## NDUFB4 (NADH dehydrogenase [ubiquinone] 1 beta subcomplex subunit 4), Homo sapiens [O95168] (entries 1 to 294 of 884)

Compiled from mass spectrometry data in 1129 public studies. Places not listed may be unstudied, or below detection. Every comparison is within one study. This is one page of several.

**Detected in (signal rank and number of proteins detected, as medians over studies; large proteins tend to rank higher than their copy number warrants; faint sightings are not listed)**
- left ventricle myocardium  rank 85 of 2700 (3 studies, 56 to 480)
- occipital artery  rank 120 of 4200 (1 study)
- temporal artery  rank 160 of 4200 (1 study)
- jejunal mucosa  rank 230 of 6400 (1 study)
- myocardium  rank 160 of 2800 (1 study)
- right atrial appendage  rank 220 of 3900 (1 study)
- left ventricle  rank 270 of 5000 (5 studies, 210 to 430)
- jejunal enterocytes  rank 320 of 6200 (1 study)
- heart left ventricle  rank 230 of 3100 (5 studies, 160 to 350)
- heart  rank 210 of 2400 (6 studies, 130 to 1300)
- interventricular septum  rank 330 of 5400 (1 study)
- jejunal enteroids  rank 370 of 6700 (1 study)
- kidney tubules  rank 320 of 5000 (1 study)
- perirhinal cortex  rank 340 of 4900 (1 study)
- prostate cancer organoids  rank 410 of 7100 (1 study)
- sensorimotor cortex  rank 300 of 3200 (1 study)
- cerebral cortex  rank 390 of 5500 (5 studies, 280 to 3300)
- substantia nigra  rank 380 of 4800 (3 studies, 200 to 490)
- temporal cortex  rank 380 of 4800 (2 studies, 330 to 430)
- parietal cortex  rank 340 of 3700 (1 study)
- entorhinal cortex  rank 380 of 4800 (1 study)
- CA1 region of hippocampus  rank 420 of 5300 (1 study)
- left atrium  rank 440 of 5300 (1 study)
- middle temporal gyrus  rank 360 of 3200 (1 study)
- LGG275 astrocytoma cells  rank 460 of 5300 (1 study)
- duodenum  rank 240 of 1300 (2 studies)
- soleus muscle  rank 500 of 4700 (2 studies, 470 to 520)
- skin tumor  rank 590 of 6500 (1 study)
- right ventricle myocardium  rank 380 of 2600 (1 study)
- prostate tumor orthograft (Homo sapiens with Mus musculus)  rank 400 of 3000 (1 study)
- intestine  rank 390 of 2600 (1 study)
- neurons  rank 590 of 5800 (1 study)
- hippocampus  rank 520 of 4100 (4 studies, 430 to 1700)
- occipital cortex  rank 500 of 3800 (1 study)
- Merkel cell carcinoma xenograft tumor (Homo sapiens with Mus musculus)  rank 850 of 11000 (1 study)
- colon goblet cells  rank 690 of 6800 (1 study)
- OV231 cells  rank 710 of 7200 (1 study)
- Purkinje cells  rank 500 of 3400 (1 study)
- bile duct  rank 590 of 4600 (1 study)
- AML cells  rank 680 of 6000 (3 studies, 500 to 1600)
- small intestine epithelium  rank 260 of 890 (1 study)
- mobilized peripheral blood CD34+ cells  rank 820 of 8300 (1 study)
- teratoma  rank 530 of 3400 (1 study)
- skeletal muscle  rank 420 of 2100 (16 studies, middle half 340 to 540)
- rectal cancer  rank 580 of 4000 (1 study)
- cardiac microtissue  rank 530 of 3300 (1 study)
- microglia  rank 790 of 7200 (1 study)
- SK-N-BE(2)-C cells  rank 640 of 4700 (1 study)
- NUGC-4 cells  rank 450 of 2300 (1 study)
- left atrial appendage  rank 440 of 2200 (1 study)
- type 1 skeletal muscle fibers  rank 420 of 1900 (1 study)
- primary hepatocytes  rank 680 of 4900 (3 studies, 680 to 720)
- PEO1 cells  rank 780 of 6300 (1 study)
- leukemic stem/progenitor cells  rank 870 of 7800 (1 study)
- KCNR cells  rank 940 of 8700 (1 study)
- right atrium  rank 730 of 5200 (2 studies, 430 to 1000)
- VL-17A cells  rank 790 of 6100 (1 study)
- valve interstitial cells  rank 900 of 7600 (1 study)
- adrenal gland  rank 830 of 6300 (3 studies, 640 to 860)
- colorectal adenoma  rank 750 of 5200 (2 studies, 680 to 820)
- transplanted colon organoids  rank 720 of 4700 (1 study)
- SK-MEL-239 cells  rank 740 of 4700 (1 study)
- H441 cells  rank 960 of 7700 (2 studies, 930 to 980)
- cardiac organoids  rank 790 of 5200 (2 studies, 760 to 820)
- anterior lens capsule  rank 810 of 5500 (1 study)
- MAST109 cells  rank 1000 of 8700 (1 study)
- double-positive cells  rank 840 of 5800 (1 study)
- type 2 skeletal muscle fibers  rank 480 of 1900 (1 study)
- intestinal organoid monolayers (Homo sapiens with microbial community)  rank 880 of 6300 (1 study)
- H460 cells  rank 900 of 6500 (1 study)
- skin organoid epidermis  rank 960 of 7100 (1 study)
- muscle-tendon tissue  rank 630 of 3000 (1 study)
- brain  rank 790 of 4700 (5 studies, 240 to 1400)
- iPSC-derived dopaminergic neurons  rank 1100 of 8800 (1 study)
- exocrine pancreas  rank 880 of 5800 (2 studies, 770 to 990)
- amygdala  rank 480 of 1700 (1 study)
- sperm  rank 750 of 4000 (7 studies, 480 to 2000)
- gingival fibroblasts (Homo sapiens with Human alphaherpesvirus 1)  rank 850 of 5200 (1 study)
- stem cell-derived islets  rank 820 of 4700 (1 study)
- temporal lobe  rank 740 of 3800 (1 study)
- HSC-6 cells  rank 690 of 3200 (1 study)
- skeletal muscle fibers  rank 570 of 2200 (7 studies, 76 to 890)
- white matter  rank 740 of 3600 (3 studies, 650 to 1600)
- frontal cortex  rank 750 of 3700 (5 studies, 500 to 3000)
- OVCAR-3 cells  rank 1100 of 7300 (3 studies, 1000 to 1500)
- SK-MEL-2 cells  rank 1000 of 6600 (1 study)
- iPSC-derived cardiomyocytes  rank 870 of 4600 (6 studies, 190 to 1700)
- induced hepatocytes  rank 980 of 5900 (1 study)
- MKN45 cells  rank 630 of 2400 (1 study)
- brainstem  rank 810 of 4000 (1 study)
- bone marrow  rank 810 of 3800 (2 studies, 710 to 900)
- kidney cortex  rank 900 of 4600 (2 studies, 570 to 1200)
- amniotic fluid cells  rank 680 of 2700 (1 study)
- IMR-90 cells  rank 1100 of 7500 (1 study)
- NBL-S cells  rank 830 of 3900 (1 study)
- MUTZ-3 cells  rank 860 of 4200 (1 study)
- Mast97 cells  rank 1300 of 8700 (1 study)
- CD4+ CAR-T cells  rank 980 of 5100 (1 study)
- cerebellum  rank 840 of 3700 (5 studies, 510 to 1700)
- MFM223 and MDA-MB-231 cells  rank 1100 of 6900 (1 study)
- differentiated neural progenitor cells  rank 1100 of 5900 (1 study)
- medulloblastoma tumor  rank 1300 of 8300 (1 study)
- prefrontal cortex  rank 990 of 5000 (2 studies, 110 to 1900)
- iPSC-derived microglia  rank 980 of 4800 (4 studies, 930 to 3800)
- placental villi  rank 800 of 3200 (1 study)
- vertebra  rank 1100 of 5700 (1 study)
- RMG-1 cells  rank 720 of 2500 (1 study)
- intervertebral disc (Homo sapiens with Mycobacterium tuberculosis)  rank 540 of 1400 (1 study)
- pancreatic islets  rank 1100 of 5800 (2 studies, 620 to 1600)
- iPSC-derived macrophages  rank 1100 of 5300 (3 studies, 990 to 1700)
- pancreatic ductal adenocarcinoma xenograft (Homo sapiens with Mus musculus)  rank 770 of 2800 (1 study)
- bronchoalveolar lavage fluid  rank 1000 of 4600 (1 study)
- BT40 cells  rank 1000 of 4600 (1 study)
- MEG-01 cells  rank 1300 of 7300 (2 studies, 1200 to 1300)
- glioblastoma primary cells  rank 860 of 3200 (1 study)
- skeletal muscle myotubes  rank 920 of 3600 (1 study)
- gastric tumor tissue immune cells  rank 630 of 1600 (1 study)
- prostate  rank 1100 of 4700 (2 studies, 710 to 1400)
- BE(2)-C cells  rank 1200 of 5400 (2 studies, 720 to 1600)
- dermis  rank 780 of 2500 (2 studies, 710 to 860)
- pelvis  rank 1200 of 5400 (1 study)
- peripheral blood leukocytes  rank 1000 of 4100 (1 study)
- DAOY cells  rank 1200 of 5900 (2 studies, 1000 to 1500)
- MD55A3 cells  rank 1400 of 7700 (1 study)
- patient-derived tumoroids  rank 1300 of 6600 (1 study)
- BT-20 cells  rank 1000 of 4000 (1 study)
- pancreatic tumor epithelium  rank 910 of 3200 (1 study)
- kidney  rank 880 of 3000 (9 studies, middle half 770 to 1200)
- adipocytes  rank 1000 of 3700 (2 studies, 460 to 1500)
- A431 cells  rank 1300 of 6200 (4 studies, 1100 to 1900)
- premotor cortex  rank 1000 of 3700 (1 study)
- LS180 cells  rank 1700 of 11000 (1 study)
- T47D cells  rank 1000 of 3800 (5 studies, 730 to 3600)
- SCC-25 cells  rank 950 of 3300 (1 study)
- pancreatic cancer cells  rank 1300 of 6300 (3 studies, 840 to 3300)
- OVSAHO cells  rank 1200 of 5000 (1 study)
- cultured adipocytes  rank 1300 of 6000 (1 study)
- Huh7 cells  rank 1400 of 7400 (9 studies, middle half 1100 to 2200)
- monocyte-derived macrophages  rank 1300 of 5700 (7 studies, 670 to 2100)
- colon organoids  rank 1300 of 5400 (2 studies, 1000 to 1500)
- LNCaP cells  rank 1300 of 6000 (7 studies, 910 to 3300)
- H1299 cells  rank 1500 of 7300 (3 studies, 1100 to 2200)
- VCaP cells  rank 1400 of 6300 (2 studies, 570 to 2200)
- SK-N-BE(2) cells  rank 1400 of 6600 (2 studies, 660 to 2100)
- placental villi (Homo sapiens with Zika virus)  rank 980 of 3200 (1 study)
- glioblastoma tumor  rank 970 of 3100 (1 study)
- intrahepatic cholangiocarcinoma cell lines  rank 900 of 2700 (1 study)
- skull  rank 1100 of 4200 (2 studies, 930 to 1400)
- trigeminal ganglion  rank 840 of 2300 (1 study)
- melanoma tumor  rank 920 of 2700 (1 study)
- craniopharyngioma  rank 1100 of 3600 (1 study)
- JHOC-5 cells  rank 1500 of 6900 (2 studies, 1200 to 1700)
- CD8+ CAR-T cells  rank 1400 of 6400 (1 study)
- macrophages  rank 1100 of 3600 (2 studies, 290 to 1800)
- germinal vesicle oocytes  rank 1400 of 6000 (1 study)
- ChiPS4 cells  rank 1100 of 3900 (1 study)
- dentate gyrus  rank 1200 of 4900 (1 study)
- coronary artery endothelial cells  rank 1200 of 4700 (3 studies, 890 to 1600)
- EBC-1 cells  rank 1300 of 5000 (2 studies, 1000 to 1500)
- breast  rank 1400 of 5900 (3 studies, 500 to 3900)
- retina  rank 1200 of 4100 (2 studies, 900 to 1400)
- PSN1 cells  rank 1700 of 8900 (1 study)
- kidney endothelial cells  rank 1700 of 8500 (1 study)
- NCI-H2030 cells  rank 1400 of 5600 (2 studies, 880 to 1800)
- HepG2 cells  rank 1400 of 6000 (20 studies, middle half 1200 to 1700)
- esophagus  rank 1200 of 4600 (4 studies, 590 to 1700)
- iPSC-derived midbrain dopaminergic neurons  rank 1500 of 6800 (2 studies, 760 to 2300)
- hepatic stellate cells  rank 1500 of 6400 (1 study)
- RPMI-8226 cells  rank 1400 of 6200 (2 studies, 820 to 2100)
- liver  rank 1300 of 4800 (18 studies, middle half 910 to 1400)
- 293T cells (Homo sapiens with Severe acute respiratory syndrome coronavirus 2)  rank 1600 of 7600 (1 study)
- breast lobules  rank 560 of 900 (1 study)
- hepatocytes  rank 1100 of 3500 (7 studies, 480 to 1400)
- prostate cancer cells  rank 1300 of 4500 (4 studies, 620 to 3000)
- liver sinusoidal endothelial cells  rank 1600 of 6800 (1 study)
- high-grade glioma  rank 1100 of 3500 (2 studies, 930 to 1300)
- fibroblasts  rank 1400 of 5700 (4 studies, 1100 to 3100)
- SW1463 cells  rank 1800 of 8600 (1 study)
- lung endothelial cells  rank 1800 of 8500 (1 study)
- induced neurons  rank 1500 of 6100 (5 studies, 680 to 3000)
- MV4-11 cells  rank 1500 of 6300 (6 studies, 320 to 2700)
- NIH:OVCAR-3 cells  rank 1400 of 4900 (1 study)
- memory T cells  rank 1400 of 5500 (1 study)
- HFE145 cells  rank 950 of 2400 (1 study)
- endothelial colony forming cells  rank 1800 of 8300 (1 study)
- KM12C cells  rank 1600 of 6800 (1 study)
- epidermis  rank 920 of 2300 (3 studies, 520 to 1200)
- HepaRG cells  rank 920 of 2200 (2 studies, 770 to 1100)
- EGI-1 cells  rank 1500 of 5800 (1 study)
- HGEK-16 gingival keratinocytes (Homo sapiens with Aggregatibacter aphrophilus)  rank 1100 of 3300 (1 study)
- limbal epithelial stem cells  rank 1300 of 4100 (1 study)
- meninges  rank 1100 of 3100 (1 study)
- pericytes (Homo sapiens with Severe acute respiratory syndrome coronavirus 2)  rank 1600 of 6500 (1 study)
- CD4+ T cells  rank 1700 of 7700 (3 studies, 550 to 2000)
- 2-cell embryo  rank 1500 of 6100 (1 study)
- gingival epithelial cells  rank 670 of 1100 (1 study)
- CuFi-5 cells  rank 1200 of 3700 (1 study)
- HGEK-16 gingival keratinocytes (Homo sapiens with Aggregatibacter aphrophilus with Aggregatibacter actinomycetemcomitans)  rank 1100 of 3300 (1 study)
- telencephalic organoids  rank 1500 of 5900 (1 study)
- MDA-MB-415 cells  rank 1300 of 4000 (1 study)
- breast tumor  rank 1300 of 4100 (7 studies, 340 to 2500)
- MCF10A cells  rank 1400 of 4900 (8 studies, middle half 1100 to 1600)
- A375R cells  rank 1500 of 5600 (1 study)
- SH-SY5Y cells  rank 1700 of 7500 (13 studies, middle half 1500 to 2500)
- ReN-derived astrocytes  rank 970 of 2300 (1 study)
- HUVEC  rank 1600 of 6300 (6 studies, 1000 to 3400)
- liver metastasis  rank 1700 of 7000 (1 study)
- skin dermal-epidermal junction  rank 610 of 920 (1 study)
- OE33 cells  rank 1400 of 4600 (2 studies, 1000 to 1700)
- CaOV3 cells  rank 1400 of 5000 (1 study)
- tonsil  rank 1200 of 3600 (2 studies, 960 to 1500)
- A2780 cells  rank 1600 of 6100 (4 studies, 970 to 2100)
- liver endothelial cells  rank 1900 of 8400 (1 study)
- pericytes (Homo sapiens with Human immunodeficiency virus 1 with Severe acute respiratory syndrome coronavirus 2)  rank 1700 of 6500 (1 study)
- enteroids  rank 1600 of 6300 (1 study)
- BLM cells  rank 1800 of 7700 (1 study)
- brain endothelial cells  rank 1900 of 8500 (1 study)
- gastric tumor tissue  rank 800 of 1500 (1 study)
- A375 cells  rank 1600 of 6000 (12 studies, middle half 1400 to 3100)
- brain microvascular endothelial cells  rank 1500 of 4900 (5 studies, 1300 to 1600)
- SEM cells  rank 1900 of 8100 (1 study)
- DU145 cells  rank 1600 of 6200 (2 studies, 1600 to 1700)
- SaOS-2 cells  rank 1500 of 5400 (2 studies, 600 to 2500)
- colon  rank 1400 of 4400 (7 studies, 740 to 2600)
- ES-2 cells  rank 1500 of 4800 (1 study)
- IGROV1 cells  rank 1500 of 5200 (1 study)
- QH cells  rank 1300 of 3500 (1 study)
- RPTEC/TERT1 cells  rank 1300 of 4000 (1 study)
- HCC1937 cells  rank 1300 of 4100 (1 study)
- meningioma  rank 850 of 1600 (2 studies, 710 to 980)
- pancreas  rank 1300 of 3600 (6 studies, 940 to 1900)
- aortic smooth muscle cells  rank 1500 of 5300 (1 study)
- pelvis bone marrow  rank 1600 of 5500 (1 study)
- epidermal keratinocytes  rank 1200 of 3400 (2 studies, 910 to 1600)
- aortic endothelial cells  rank 2000 of 8600 (1 study)
- HGEK-16 gingival keratinocytes  rank 1200 of 3100 (1 study)
- monocytes  rank 1200 of 3400 (2 studies, 1200 to 1300)
- skin fibroblasts  rank 1400 of 4400 (7 studies, 850 to 2400)
- astrocytes (Homo sapiens with Human immunodeficiency virus 1 with Severe acute respiratory syndrome coronavirus 2)  rank 1600 of 5600 (1 study)
- exocrine pancreas parenchyma  rank 1100 of 2500 (1 study)
- SW480 cells  rank 1800 of 6900 (7 studies, 640 to 4100)
- A549 cells  rank 1700 of 6200 (25 studies, middle half 1200 to 2400)
- HGEK-16 gingival keratinocytes (Homo sapiens with Aggregatibacter actinomycetemcomitans)  rank 1200 of 3300 (1 study)
- HCT-15 cells  rank 1700 of 5900 (2 studies, 1600 to 1700)
- skin  rank 1400 of 4200 (6 studies, 660 to 2600)
- cultured cancer cells  rank 2000 of 8300 (1 study)
- U-87 MG cells  rank 1600 of 5200 (4 studies, 1000 to 2300)
- astrocytes  rank 1500 of 4800 (2 studies, 1100 to 1900)
- honeycomb cyst airway  rank 1300 of 3500 (1 study)
- bone marrow plasma cells  rank 1500 of 4900 (2 studies, 870 to 2200)
- QBI-293 cells  rank 1800 of 7000 (1 study)
- iPSC-derived cardiomyocyte differentiation culture  rank 1400 of 4400 (1 study)
- head and neck squamous cell carcinoma tumor  rank 2100 of 9200 (1 study)
- motor cortex  rank 1200 of 3000 (1 study)
- Ramos cells  rank 1500 of 4500 (5 studies, 990 to 2700)
- A549 cells (Homo sapiens with Influenza A virus)  rank 1800 of 7100 (4 studies, 1200 to 2700)
- tubulointerstitium  rank 790 of 1300 (1 study)
- CD3+ T cells  rank 1200 of 3100 (1 study)
- AMO-1 cells  rank 1400 of 3900 (2 studies, 900 to 1900)
- dermal fibroblasts  rank 1700 of 5700 (9 studies, middle half 1500 to 2000)
- medulla oblongata  rank 1200 of 2900 (1 study)
- subcutaneous adipose tissue  rank 1400 of 3900 (3 studies, 720 to 1400)
- THP-1 cells  rank 1500 of 4400 (14 studies, middle half 960 to 2100)
- EA.hy926 cells  rank 2000 of 7900 (2 studies, 1600 to 2300)
- CD4+CCR6+ T cells  rank 1600 of 5000 (1 study)
- cardiac endothelial cells  rank 2000 of 8400 (1 study)
- ascending colon  rank 1100 of 2300 (1 study)
- NCI-H1975 cells  rank 2000 of 7900 (1 study)
- T24 cells  rank 1800 of 6400 (2 studies, 1100 to 2500)
- oral squamous cell carcinoma  rank 1500 of 4600 (1 study)
- HFF-1 cells  rank 1500 of 4700 (4 studies, 980 to 2100)
- gastric tumor stroma  rank 890 of 1500 (1 study)
- HPAF-II cells  rank 990 of 1900 (1 study)
- Huh7 cells (Homo sapiens with Severe acute respiratory syndrome coronavirus 2)  rank 1700 of 5900 (2 studies, 1500 to 2000)
- aortic valve  rank 1400 of 3800 (1 study)
- pericytes  rank 1800 of 6500 (1 study)
- astrocytes (Homo sapiens with Severe acute respiratory syndrome coronavirus 2)  rank 1700 of 5600 (1 study)
- bone marrow stromal stem cells  rank 1400 of 3700 (1 study)
- neutrophils  rank 1400 of 3800 (2 studies)
- TT cells  rank 2100 of 8100 (1 study)
- hippocampal graft (Homo sapiens with Mus musculus)  rank 2000 of 7600 (1 study)
- HEK293 cells  rank 1900 of 6800 (37 studies, middle half 1500 to 2600)
- K562 cells  rank 1800 of 6100 (15 studies, middle half 1700 to 3200)
- cholangiocytes  rank 2000 of 7500 (1 study)
- PC-3 cells  rank 2000 of 7200 (6 studies, 960 to 6200)
- medulloblastoma  rank 2000 of 7700 (2 studies, 1200 to 2900)
- HMC3 cells  rank 2100 of 8100 (2 studies, 1100 to 3100)
- iPSC-derived neurons  rank 1900 of 6800 (6 studies, 620 to 3800)
- bone marrow mesenchymal stem cells  rank 1500 of 4000 (3 studies, 670 to 4400)
- SK-OV-3 cells  rank 1500 of 4400 (4 studies, 1400 to 1900)
- HFF-1 cells (Homo sapiens with Human betaherpesvirus 5)  rank 1700 of 5100 (1 study)
- monocytes (Homo sapiens with Zika virus)  rank 1200 of 2800 (1 study)
- neural progenitor cells  rank 2000 of 7300 (3 studies, 1300 to 2700)
- neural stem cells  rank 2100 of 8400 (2 studies, 1000 to 3300)